**Toxoplasma gondii TGGT1_410610 Protein kinase domain-containing protein**

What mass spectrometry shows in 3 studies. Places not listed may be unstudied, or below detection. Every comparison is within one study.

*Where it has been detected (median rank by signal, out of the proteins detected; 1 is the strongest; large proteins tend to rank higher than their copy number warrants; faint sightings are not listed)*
- tachyzoites: no. 3300 of 5300 (1 study)

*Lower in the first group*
- 1% oxygen vs 21% oxygen, in parasites with wild-type TgPRO [Toxoplasma gondii tachyzoites (RH dKU80 background) complemented with TgPRO, grown in human fibroblasts and isolated]: 1.6-fold (n=3)
- 1% oxygen vs 21% oxygen, in parasites with RNA-binding-deficient TgPRO mutant [Toxoplasma gondii tachyzoites (RH dKU80 background) complemented with TgPRO, grown in human fibroblasts and isolated]: 1.4-fold (n=3)

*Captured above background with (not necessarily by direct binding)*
- SDHB-HA pull-down vs QCR2-HA pull-down [anti-HA immunoprecipitations from Toxoplasma gondii tachyzoites]: quantified only in SDHB-HA IP (n=4)